Mus musculus Spen Msx2-interacting protein

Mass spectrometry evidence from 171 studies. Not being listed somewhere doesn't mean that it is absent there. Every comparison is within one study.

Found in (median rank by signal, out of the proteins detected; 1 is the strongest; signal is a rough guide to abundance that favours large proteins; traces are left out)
- thoracic aorta [rank 490 of 7900 (1 study)]
- cortical GFP-negative cells [rank 630 of 3900 (2 studies, 620 to 630)]
- activated CD4+ T cells [rank 710 of 4600 (2 studies, 640 to 780)]
- colon epithelium (Mus musculus with Citrobacter rodentium) [rank 990 of 6300 (1 study)]
- MH22a cells [rank 1100 of 6300 (1 study)]
- embryo head [rank 1400 of 7400 (1 study)]
- B16-F10 cells [rank 1400 of 7400 (1 study)]
- ML-1 cells [rank 1600 of 7000 (1 study)]
- tail tendon [rank 970 of 2300 (1 study)]
- E0771 cells [rank 1600 of 6000 (1 study)]
- alveolar macrophages [rank 1300 of 4000 (1 study)]
- colon epithelial cells [rank 1900 of 7300 (2 studies, 1100 to 2600)]
- intestinal organoids [rank 1500 of 4600 (1 study)]
- lymph node T cells [rank 1900 of 7000 (1 study)]
- cortical neurons (Mus musculus with West Nile virus) [rank 1700 of 4800 (1 study)]
- naive CD4+ T cells [rank 1600 of 4200 (2 studies, 1200 to 2000)]
- cortical neurons [rank 1900 of 5800 (4 studies, 1500 to 3200)]
- Th2 cells [rank 2200 of 7200 (2 studies, 1700 to 2600)]
- primary neurons [rank 2400 of 9200 (1 study)]
- Ba/F3 cells [rank 2000 of 5700 (1 study)]
- Hoxb8 progenitor cells [rank 2000 of 4800 (1 study)]
- induced regulatory T cells [rank 1800 of 3800 (1 study)]
- CD8+ T cells [rank 2400 of 6800 (9 studies, middle half 2200 to 3100)]
- B cells [rank 2400 of 6800 (2 studies, 770 to 4100)]
- spleen [rank 2700 of 8300 (3 studies, 2400 to 3200)]
- intestinal crypts [rank 1800 of 3800 (2 studies, 910 to 2800)]
- blood progenitor cells [rank 2800 of 8300 (1 study)]
- embryonic stem cells [rank 2300 of 5200 (13 studies, middle half 1900 to 2800)]
- activated B cells [rank 2800 of 7800 (2 studies, 2800 to 2900)]
- T cells [rank 2500 of 6100 (3 studies, 1800 to 4100)]
- round spermatids [rank 2800 of 7000 (1 study)]
- CD4+ T cells [rank 2900 of 7200 (4 studies, 1700 to 5100)]
- glomeruli [rank 3300 of 9700 (1 study)]
- cecum [rank 2200 of 4200 (1 study)]
- Th17 cells [rank 2700 of 6000 (1 study)]
- hepatoma cells [rank 3300 of 8600 (1 study)]
- IMG microglial cells [rank 3100 of 7700 (2 studies, 1300 to 5000)]
- bone marrow-derived macrophages [rank 3200 of 8000 (2 studies, 2300 to 4200)]
- naive CD8+ T cells [rank 2500 of 4700 (2 studies, 2400 to 2600)]
- spleen B cells [rank 2900 of 5900 (2 studies, 2200 to 3500)]
- cortical cultures [rank 2500 of 4200 (1 study)]
- NIH-3T3 cells [rank 3100 of 6800 (3 studies, 2500 to 4500)]
- neocortex [rank 2700 of 5100 (1 study)]
- cortical cultures (Mus musculus with Human alphaherpesvirus 1) [rank 2500 of 4100 (1 study)]
- spinal cord [rank 3300 of 6900 (1 study)]
- immortalized bone marrow-derived macrophages [rank 2800 of 5100 (1 study)]
- cytotoxic T cells [rank 3300 of 6600 (1 study)]
- cortical astrocytes [rank 3300 of 6500 (1 study)]
- leukemia stem cells [rank 3200 of 6100 (2 studies, 2200 to 4200)]
- inhibitory forebrain neurons [rank 2500 of 3800 (1 study)]
- frontal cortex [rank 2700 of 4200 (1 study)]
- forebrain excitatory neurons [rank 2900 of 4700 (1 study)]
- bone marrow neutrophils [rank 2800 of 4200 (1 study)]
- striatum [rank 4000 of 8800 (1 study)]
- muscle stem cells [rank 3600 of 6900 (1 study)]
- preCFU-E bone marrow progenitors [rank 2900 of 4400 (1 study)]
- proximal colon [rank 3400 of 5900 (1 study)]
- testis [rank 4000 of 8400 (3 studies, 3600 to 5300)]
- T-cell blasts [rank 2800 of 4100 (1 study)]
- brain [rank 4100 of 8500 (4 studies, 2100 to 5000)]
- bone marrow inflammatory monocytes [rank 3600 of 6700 (1 study)]
- MIN6 cells [rank 4100 of 8300 (1 study)]
- preMegE bone marrow progenitors [rank 3000 of 4200 (1 study)]
- ileum [rank 3600 of 6100 (1 study)]
- retina [rank 4000 of 7700 (1 study)]
- AML cells [rank 3400 of 5600 (1 study)]
- microglia [rank 3900 of 7000 (5 studies, 3100 to 4800)]
- Neuro-2a cells [rank 4000 of 7200 (2 studies, 3400 to 4600)]
- N9 microglia [rank 3800 of 6300 (1 study)]
- lung adenocarcinoma cells [rank 3500 of 5500 (1 study)]
- somites [rank 4200 of 7500 (1 study)]
- embryonic fibroblasts [rank 3900 of 6500 (6 studies, 2800 to 5400)]
- distal colon [rank 3700 of 6000 (1 study)]
- kidney [rank 4200 of 7400 (4 studies, 3600 to 4800)]
- NSC-34 cells [rank 4000 of 6300 (1 study)]
- anterior presomitic mesoderm [rank 4400 of 7500 (1 study)]
- spermatogonia [rank 4300 of 7300 (1 study)]
- liver [rank 4100 of 6600 (9 studies, middle half 1800 to 4600)]
- forebrain [rank 4400 of 7600 (1 study)]
- thymus [rank 4600 of 8000 (1 study)]
- pluripotent stem cells [rank 4300 of 7000 (1 study)]
- neuroblastoma tumor [rank 4700 of 8200 (2 studies, 4200 to 5200)]
- head [rank 3900 of 5800 (1 study)]
- ovary [rank 4700 of 7900 (1 study)]
- pancreatic cancer cells [rank 4500 of 7100 (1 study)]
- blood myeloid cells [rank 4100 of 6000 (1 study)]
- spinal cord macrophages [rank 4900 of 8400 (1 study)]
- lung [rank 5400 of 9700 (1 study)]
- MutuDC cells [rank 4400 of 6400 (1 study)]
- intestinal epithelial cells [rank 4800 of 7300 (1 study)]
- kidney glomerulus [rank 5300 of 8800 (1 study)]
- pancreatic islets [rank 5200 of 8500 (2 studies, 4700 to 5800)]
- posterior presomitic mesoderm [rank 5000 of 7400 (1 study)]
- spermatocytes [rank 4900 of 7000 (1 study)]
- fibroblasts [rank 5200 of 7900 (1 study)]

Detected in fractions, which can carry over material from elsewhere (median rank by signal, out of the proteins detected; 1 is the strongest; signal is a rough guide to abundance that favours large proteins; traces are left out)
- forebrain excitatory neurons, nucleus [rank 150 of 2100 (1 study)]
- cortical cultures, culture medium (Mus musculus with Human alphaherpesvirus 1) [rank 250 of 2600 (1 study)]
- embryonic stem cells, chromatin [rank 650 of 4200 (3 studies, 320 to 790)]
- embryonic stem cells, nucleus [rank 600 of 3100 (1 study)]
- pluripotent stem cells, chromatin [rank 1000 of 5600 (1 study)]
- dermal microvascular endothelial cells, extracellular vesicles [rank 840 of 3300 (1 study)]
- brain, pericentric heterochromatin [rank 790 of 2800 (1 study)]
- embryonic stem cells, nuclear extract [rank 1100 of 3800 (1 study)]

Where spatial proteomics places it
- nucleus, including nuclear pore complex [cortical neurons]
- nuclear chromatin [E14TG2a cells]
- chromatin [E14TG2a cells]

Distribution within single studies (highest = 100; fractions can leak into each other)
- fractions of neural stem cells: nucleus 100, cytosol 35, whole 29

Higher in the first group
- LPS + IL-4 stimulation vs naive [primary B cells from mouse lymph nodes, activated in culture]: 1.9x (n=3)
- activated vs naive [primary B cells from mouse lymph nodes]: 3.4x (n=3)
- LPS and IL-4 (24 h) vs naive [CD19+ B cells sorted from lymph nodes of adult C57BL/6 mice]: 1.6x (n=3)
- anti-CD40 (40 h) vs naive [B cells purified from lymph nodes of adult C57BL/6 mice]: 1.8x (n=3)
- anti-CD40 + IL-4 (40 h) vs naive [B cells purified from lymph nodes of adult C57BL/6 mice]: 2.4x (n=3)
- anti-IgM (40 h) vs naive [B cells purified from lymph nodes of adult C57BL/6 mice]: 1.7x (n=3)
- anti-IgM + anti-CD40 (40 h) vs naive [B cells purified from lymph nodes of adult C57BL/6 mice]: 2x (n=3); this study has 2 more such comparisons
- Acly shRNA knockdown vs control [mouse C3H10T1/2 cells]: 1.6x (n=3)
- wild-type C. rodentium-attached cells (6 dpi) vs uninfected [EpCAM+ colonic epithelial cells sorted from distal colon of C57BL/6 mice]: 2.2x (n=3)
- CRM12 C. rodentium-attached cells (6 dpi) vs uninfected [EpCAM+ colonic epithelial cells sorted from distal colon of C57BL/6 mice]: 2.2x (n=3)
- cycloheximide (9 h) vs untreated (9 h) [cultured early preimplantation embryos of mice]: 2.2x (n=2)
- MG132 (9 h) vs untreated (9 h) [cultured early preimplantation embryos of mice]: 1.7x (n=2)
- epiblast-like cells (48 h differentiation) vs naive embryonic stem cells, both wild type [epiblast-like cells differentiated for 48 h from mouse J1 embryonic stem cells vs naive mouse J1 embryonic stem cells cultured in 2i/LIF]: 4.3x (n=3)
- wild-type Citrobacter rodentium infection vs uninfected [intestinal epithelial cells isolated from the colon of mice]: 1.7x (n=2)
- ischemia-reperfusion injury vs sham, both on control diet [kidney of male mice]: 1.8x (n=3)
- LPS (100 ng/ml, 24 h) vs untrained [macrophages differentiated in culture from mouse Hoxb8 progenitors with M-CSF]: 1.5x (n=4)
- osmotic stress (sucrose 450 mosm/L, 24 h) vs control medium, both mock transfected [mouse embryonic fibroblast (MEF) cells]: 3.6x (n=5)
- osmotic stress (sucrose 450 mosm/L, 24 h) vs control medium, both Bpgm knockdown [mouse embryonic fibroblast (MEF) cells]: 3.6x (n=5)
- round spermatids vs late diplotene spermatocytes [sorted male germ cells from mouse testis]: 2.3x (n=3)
- early pachytene vs zygotene spermatocytes [sorted male germ cells from mouse testis]: 1.9x (n=3)

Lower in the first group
- TLR9 ligand added vs none, in Rock1 knockout B cells stimulated with anti-IgM and anti-CD40 [splenic CD23+ B cells from mice, purified and stimulated in vitro]: 1.3x (n=4)
- Compound 27 Elovl1 inhibitor (7 days) vs vehicle [membrane fraction of bone marrow cells from INR leukemic mice co-cultured with bone marrow endothelial cells]: 2.7x (n=3)
- 4 weeks vs 1 week of age [brain of C57BL/6J mice]: 1.9x (n=9)
- serum/LIF steady state vs 2iL ground state [mouse E14Tg2a embryonic stem cells]: quantified only in 2iL ground state (n=3)
- 2iL to serum/LIF for 3 days vs 2iL [mouse E14Tg2a embryonic stem cells]: quantified only in 2iL ground state (n=3)
- late 1-cell embryos vs MII oocytes [late 1-cell embryos of B6D2F1 mice vs metaphase II oocytes of B6D2F1 mice]: 4.9x (n=2)
- 24 h 2D culture of primary hepatocytes vs whole liver [primary hepatocytes isolated from liver of adult male C57BL/6NTac mice and 2D-cultured vs liver of adult male C57BL/6NTac mice]: 1.7x (n=8)
- 4 weeks vs 1 week of age [spleen of C57BL/6J mice]: 1.5x (n=10)

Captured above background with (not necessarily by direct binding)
- UV cross-linked vs non-cross-linked, R6/2 model [RNA-bound peptides from brain cells of 12-week-old wild-type and R6/2 Huntington's disease model mice]: quantified only in HD UV (n=5)
- emGFP-RBM15 pull-down (doxycycline-induced) vs uninduced control pull-down [anti-GFP pull-downs from nuclear extracts of mouse embryonic stem cells carrying inducible emGFP-RBM15]: 18x (n=2)

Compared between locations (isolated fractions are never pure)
- nucleus vs whole cell input [mouse neural stem cells]: 3.4x higher (n=4)
- nucleus vs cytosol [mouse neural stem cells]: 2.8x higher (n=4)

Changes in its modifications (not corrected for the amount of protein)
- S1022 phosphorylation (Q62504): JAK2 V617F vs wild-type JAK2, both untreated [mouse Ba/F3 pro-B cells expressing JAK2]: 5.5x lower (n=4)
- S1074 phosphorylation (Q62504): ruxolitinib and EPO vs EPO alone, wild-type JAK2 [mouse Ba/F3 pro-B cells expressing JAK2]: 3.6x lower (n=4)
- S1074 phosphorylation (Q62504): 24 h of epiblast-like cell induction vs untreated [mouse embryonic stem cells (E14TG2a) differentiated towards epiblast-like cells]: 6x lower (n=4)
- S1074 and/or S1077 phosphorylation (Q62504): dexamethasone vs untreated, both unstimulated [mouse 3T3-L1 adipocytes differentiated in culture]: 3.2x lower (n=4)
- S1077 phosphorylation (Q62504): ruxolitinib and EPO vs EPO alone, wild-type JAK2 [mouse Ba/F3 pro-B cells expressing JAK2]: 2.7x lower (n=4)
- S1237 phosphorylation (Q62504): 72 h of epiblast-like cell induction vs untreated [mouse embryonic stem cells (E14TG2a) differentiated towards epiblast-like cells]: 10x lower (n=4)
- S1267 phosphorylation (Q62504): insulin (100 nM, 10 min) vs no insulin, in control cells [mouse 3T3-L1 adipocytes differentiated in culture]: 2.4x higher (n=6)
- S1267 phosphorylation (Q62504): high KCl (56 mM, 5 min) vs low KCl (5.6 mM, 5 min) [cultured hippocampal neurons from mouse embryos (DIV21)]: 1.3x higher (n=4)
- S1276 phosphorylation (Q62504): JAK2 V617F vs wild-type JAK2, both untreated [mouse Ba/F3 pro-B cells expressing JAK2]: 3.3x lower (n=4)
- S1283 phosphorylation (Q62504): insulin (100 nM, 10 min) vs no insulin, in control cells [mouse 3T3-L1 adipocytes differentiated in culture]: 2.1x higher (n=6)
- S1283 phosphorylation (Q62504): insulin (100 nM, 10 min) vs no insulin, in dexamethasone-treated cells [mouse 3T3-L1 adipocytes differentiated in culture]: 1.8x higher (n=4)
- S1283 phosphorylation (Q62504): insulin (100 nM, 10 min) vs no insulin, in MPQ-treated cells [mouse 3T3-L1 adipocytes differentiated in culture]: 1.9x higher (n=4)
- S1283 phosphorylation (Q62504): insulin (100 nM, 10 min) vs no insulin, in antimycin A-treated cells [mouse 3T3-L1 adipocytes differentiated in culture]: 1.8x higher (n=4)
- S1283 phosphorylation (Q62504): chronic insulin vs untreated, both insulin-stimulated [mouse 3T3-L1 adipocytes differentiated in culture]: 2.5x lower (n=4)
- S1283 phosphorylation (Q62504): 4OHT induction of cRAF-ErT2 (2 h) vs non-induced, both with DMSO [Erk1-knockout, Erk2-null mouse embryonic stem cells expressing analogue-sensitive Erk2 Q103A and inducible cRAF-ErT2]: 3.2x higher (n=3)
- S1283 phosphorylation (Q62504): 1-NM-PP1 vs DMSO pretreatment, both with 4OHT induction [Erk1-knockout, Erk2-null mouse embryonic stem cells expressing analogue-sensitive Erk2 Q103A and inducible cRAF-ErT2]: 2.3x lower (n=3)
- S1283 and/or S1293 phosphorylation (Q62504): 32 °C vs 37 °C, both in 350 mOsm/l medium [quiescent primary lung fibroblasts from mice, grown to confluence in culture]: 1.8x lower (n=2)
- S1293 phosphorylation (Q62504): 4OHT induction of cRAF-ErT2 (2 h) vs non-induced, both with DMSO [Erk1-knockout, Erk2-null mouse embryonic stem cells expressing analogue-sensitive Erk2 Q103A and inducible cRAF-ErT2]: 2.1x higher (n=3)
- S1293 phosphorylation (Q62504): 1-NM-PP1 vs DMSO pretreatment, both with 4OHT induction [Erk1-knockout, Erk2-null mouse embryonic stem cells expressing analogue-sensitive Erk2 Q103A and inducible cRAF-ErT2]: 2x lower (n=3)
- S1395 phosphorylation (Q62504): JAK2 V617F vs wild-type JAK2, both untreated [mouse Ba/F3 pro-B cells expressing JAK2]: 1.8x lower (n=4)
- S1416 phosphorylation (Q62504): etoposide (0.5 µM, 4 h) vs untreated [mouse embryonic stem cells grown in SILAC medium]: 2.1x lower (n=2)
- S1448 phosphorylation (Q62504): TrkC D240A;D242A knock-in vs wild type [cortex of 4-6 week-old mice]: 1.4x higher (n=4)
- S1773 phosphorylation (Q62504): JAK2 V617F vs wild-type JAK2, both untreated [mouse Ba/F3 pro-B cells expressing JAK2]: 2.3x lower (n=4)
- S1773 phosphorylation (Q62504): EPO vs untreated, wild-type JAK2 [mouse Ba/F3 pro-B cells expressing JAK2]: 1.6x lower (n=4)
- S188 phosphorylation (Q62504): EPO vs untreated, wild-type JAK2 [mouse Ba/F3 pro-B cells expressing JAK2]: 4.7x higher (n=4)
- S2001 phosphorylation (Q62504): HBSS starvation (1 h) vs fed DMEM, in ULK1-re-expressing cells [ULK1/ULK2 double knockout mouse embryonic fibroblasts]: 1.9x lower (n=5)
- S2134 phosphorylation (Q62504): TNF vs untreated, both insulin-stimulated [mouse 3T3-L1 adipocytes differentiated in culture]: 2x higher (n=4)
- S2134 phosphorylation (Q62504): TNF vs untreated, both unstimulated [mouse 3T3-L1 adipocytes differentiated in culture]: 2.1x higher (n=4)
- S2134 phosphorylation (Q62504): Ybx1 shRNA knockdown vs non-targeting shRNA [mouse Ba/F3 pro-B cells expressing JAK2 V617F]: 2.6x higher (n=4)
- S2142 phosphorylation (Q62504): MEK inhibitor vs DMSO [mouse Ba/F3 pro-B cells expressing JAK2 V617F]: quantified only in MEK inhibitor (n=4)
- S244 phosphorylation (Q62504): JAK2 V617F vs wild-type JAK2, both untreated [mouse Ba/F3 pro-B cells expressing JAK2]: 3.2x lower (n=4)
- S310 and/or S313 phosphorylation (Q62504): ruxolitinib and EPO vs EPO alone, wild-type JAK2 [mouse Ba/F3 pro-B cells expressing JAK2]: 1.8x higher (n=4)
- S647 phosphorylation (Q62504): pilocarpine-induced status epilepticus vs mock treatment, both 4 h after, diazepam given to both [hippocampus of adult male C57BL/6N mice]: 2.3x higher (n=4)
- S647 phosphorylation (Q62504): 32 °C vs 37 °C, both in 350 mOsm/l medium [quiescent primary lung fibroblasts from mice, grown to confluence in culture]: 1.6x lower (n=2)
- S749 phosphorylation (Q62504): EPO vs untreated, wild-type JAK2 [mouse Ba/F3 pro-B cells expressing JAK2]: 2x higher (n=4)
- S758 phosphorylation (Q62504): HBSS starvation (1 h) vs fed DMEM, in ULK1-re-expressing cells [ULK1/ULK2 double knockout mouse embryonic fibroblasts]: 1.5x lower (n=5)
- S758 and/or S762 phosphorylation (Q62504): day 3 vs day 1 after plating, Erk1 R84S [mouse NIH3T3 cell clones stably expressing human Erk1]: 19x lower (n=3)
- S758 and/or S762 and/or S771 phosphorylation (Q62504): 32 °C vs 37 °C, both in 350 mOsm/l medium [quiescent primary lung fibroblasts from mice, grown to confluence in culture]: 1.6x lower (n=2)
- S766 phosphorylation (Q62504): EPO vs untreated, wild-type JAK2 [mouse Ba/F3 pro-B cells expressing JAK2]: 3.9x lower (n=4)
- S766 phosphorylation (Q62504): ruxolitinib and EPO vs EPO alone, wild-type JAK2 [mouse Ba/F3 pro-B cells expressing JAK2]: 4x higher (n=4)
- S766 and/or S771 phosphorylation (Q62504): dexamethasone vs untreated, both insulin-stimulated [mouse 3T3-L1 adipocytes differentiated in culture]: 1.6x higher (n=4)
- S771 phosphorylation (Q62504): day 3 vs day 1 after plating, Erk1 R84S [mouse NIH3T3 cell clones stably expressing human Erk1]: 18x lower (n=3)
- S852 phosphorylation (Q62504): JAK2 V617F vs wild-type JAK2, both untreated [mouse Ba/F3 pro-B cells expressing JAK2]: quantified only in WT untreated (n=4)
- S869 phosphorylation (Q62504): EPO vs untreated, wild-type JAK2 [mouse Ba/F3 pro-B cells expressing JAK2]: 2.7x higher (n=4)
- S869 phosphorylation (Q62504): ruxolitinib and EPO vs EPO alone, wild-type JAK2 [mouse Ba/F3 pro-B cells expressing JAK2]: 3.6x lower (n=4)
- S869 phosphorylation (Q62504): pilocarpine-induced status epilepticus vs mock treatment, both 4 h after, diazepam given to both [hippocampus of adult male C57BL/6N mice]: 1.9x higher (n=4)
- T1234 phosphorylation (Q62504): insulin (100 nM, 10 min) vs no insulin, in antimycin A-treated cells [mouse 3T3-L1 adipocytes differentiated in culture]: 2.7x higher (n=4)
- T1234 phosphorylation (Q62504): antimycin A vs untreated, both unstimulated [mouse 3T3-L1 adipocytes differentiated in culture]: 2.8x lower (n=4)
- T2403 phosphorylation (Q62504): ruxolitinib and EPO vs EPO alone, wild-type JAK2 [mouse Ba/F3 pro-B cells expressing JAK2]: 2.3x higher (n=4)